**NP_001070685.1 – serine/arginine-rich splicing factor 6 in Sus scrofa**

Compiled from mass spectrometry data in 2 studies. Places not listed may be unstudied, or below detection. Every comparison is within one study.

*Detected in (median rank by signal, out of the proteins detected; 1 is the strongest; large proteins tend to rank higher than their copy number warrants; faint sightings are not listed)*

- muscle satellite cells	rank 330 of 2700 (1 study)
- skeletal muscle (thigh)	rank 1100 of 1700 (1 study)
- skeletal muscle (upper arm)	rank 1100 of 1600 (1 study)